# GSDA (Guanosine deaminase) in Arabidopsis thaliana [Q94BU8]

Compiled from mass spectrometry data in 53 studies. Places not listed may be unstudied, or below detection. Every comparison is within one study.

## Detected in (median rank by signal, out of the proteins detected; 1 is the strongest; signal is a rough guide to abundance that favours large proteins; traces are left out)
* cultured cells [rank 690 of 3500 (3 studies, 550 to 2600)]
* dry seed [rank 780 of 2800 (1 study)]
* seed [rank 1700 of 7800 (1 study)]
* root [rank 1500 of 5700 (6 studies, 340 to 3300)]
* seedling [rank 1300 of 4200 (16 studies, middle half 810 to 1700)]
* cell suspension culture [rank 1400 of 4800 (1 study)]
* whole plant [rank 1500 of 4600 (5 studies, 1100 to 3100)]
* leaf [rank 1200 of 2900 (8 studies, middle half 1000 to 1400)]
* shoot [rank 1600 of 5200 (4 studies, 1500 to 1900)]
* rosette [rank 2100 of 4000 (2 studies, 1100 to 3100)]

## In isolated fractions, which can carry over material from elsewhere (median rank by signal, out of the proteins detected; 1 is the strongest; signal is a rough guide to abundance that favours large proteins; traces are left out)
* hypocotyl, cytosol [rank 600 of 2900 (1 study)]
* cell suspension culture, soluble fraction [rank 1000 of 6000 (1 study)]
* seed, monosomes [rank 1300 of 6300 (1 study)]
* seed, polysomes [rank 1600 of 5300 (1 study)]

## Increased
* pNHP1 line vs wild type — leaves of 28-day-old Arabidopsis thaliana plants — 1.6x (n=3)
* pNHP2 line vs wild type — leaves of 28-day-old Arabidopsis thaliana plants — 1.8x (n=3)
* 72 h vs 48 h after imbibition — seeds of Arabidopsis thaliana Col-0 — 2.7x (n=3)
* gun1-101 clpc1 double mutant (20 days) vs wild type (11 days) — seedlings of Arabidopsis thaliana Col-0 — 2.1x (n=3)
* var1-1 mutant vs wild type, under cold stress at 12 °C — whole Arabidopsis thaliana plants — 1.8x (n=3)
* carbon starvation vs control with carbon — Arabidopsis thaliana Col-0 plants — 2.7x (n=4)
* carbon starvation vs control with carbon, in atg5 knockout — Arabidopsis thaliana plants — 4.6x (n=4)
* carbon starvation vs control with carbon, in atg7 knockout — Arabidopsis thaliana plants — 4.8x (n=4)
* carbon starvation vs control with carbon, in atg8 nine-gene mutant — Arabidopsis thaliana plants — 4.8x (n=4)

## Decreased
* imbibed (48 h) vs after-ripened seeds, monosomal fraction — seeds of Arabidopsis thaliana accession Cvi-0 — 2.4x (n=3)
* 72 h white light vs 0 h (etiolated) — whole seedlings of Arabidopsis thaliana Col-0 grown 3 days in the dark — 1.6x (n=3)
* 96 h white light vs 0 h (etiolated) — whole seedlings of Arabidopsis thaliana Col-0 grown 3 days in the dark — 1.7x (n=3)

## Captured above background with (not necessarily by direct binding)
* BIN2-YFP-TurboID vs YFP-YFP-TurboID proximity labeling — transgenic Arabidopsis thaliana seedlings expressing TurboID fusions, grown 16 days on 14N or 15N medium — 3.5x (n=2)
* GBPL3-TurboID-3HA pull-down vs wild-type control pull-down — streptavidin pull-downs from biotin-treated 7-day-old Arabidopsis thaliana seedlings — quantified only in GBPL3 bait (n=2)
* PNET1-TurboID pull-down vs wild type — streptavidin pull-downs of biotinylated proteins from 4-day-old Arabidopsis thaliana seedlings — 27x (n=2)
* ACINUSΔRSB-TurboID vs TurboID-YFP control — streptavidin pull-downs from 10-day-old Arabidopsis thaliana seedlings — 2x (n=3)

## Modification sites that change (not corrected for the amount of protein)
* K155 ubiquitination (K-ε-GG) (Q94BU8): dexamethasone (10 µM, 6 h, VND7 induction) vs mock, in VND7-VP16-GR line — 10-day-old Arabidopsis thaliana seedlings — 1.7x lower (n=4)